# Arabidopsis thaliana At2g39080 NAD(P)-binding Rossmann-fold superfamily protein [AT2G39080]

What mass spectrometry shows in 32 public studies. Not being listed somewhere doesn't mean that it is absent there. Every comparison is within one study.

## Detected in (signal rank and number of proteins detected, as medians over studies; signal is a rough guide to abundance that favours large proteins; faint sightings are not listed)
- embryo [#110 of 1900 (1 study)]
- rosette [#800 of 3800 (3 studies, 570 to 840)]
- cell suspension culture [#900 of 4800 (1 study)]
- shoot [#1300 of 6000 (3 studies, 1200 to 1400)]
- seedling [#1100 of 4300 (11 studies, middle half 940 to 1300)]
- whole plant [#1200 of 4600 (3 studies, 1000 to 2000)]
- cultured cells [#1100 of 3500 (3 studies, 280 to 4300)]
- seedling (Arabidopsis thaliana with Actinacidiphila bryophytorum) [#1100 of 2400 (1 study)]
- leaf [#1300 of 2800 (7 studies, 680 to 1800)]
- seedling (Arabidopsis thaliana with Actinacidiphila cocklensis) [#1200 of 2400 (1 study)]
- leaf epidermis (Arabidopsis thaliana with Fusarium graminearum) [#1600 of 3600 (1 study)]
- root [#2500 of 7600 (3 studies, 2000 to 3700)]
- leaf epidermis [#1900 of 3700 (1 study)]

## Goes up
- 24 h white light vs 0 h (etiolated) — whole seedlings of Arabidopsis thaliana Col-0 grown 3 days in the dark — 1.8x (n=3)
- 72 h white light vs 0 h (etiolated) — whole seedlings of Arabidopsis thaliana Col-0 grown 3 days in the dark — 2.3x (n=3)
- 96 h white light vs 0 h (etiolated) — whole seedlings of Arabidopsis thaliana Col-0 grown 3 days in the dark — 2.4x (n=3)
- bpg2-2 mutant vs wild type — 3-day-old Arabidopsis thaliana seedlings — 1.6x (n=3)
- carbon starvation vs control with carbon — Arabidopsis thaliana Col-0 plants — 1.5x (n=4)
- carbon starvation vs control with carbon, in atg7 knockout — Arabidopsis thaliana plants — 1.5x (n=4)

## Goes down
- phosphate vs phosphate-starved — Arabidopsis thaliana suspension cell cultures — 2.5x (n=4)
- phosphite vs phosphate-starved — Arabidopsis thaliana suspension cell cultures — 2.6x (n=4)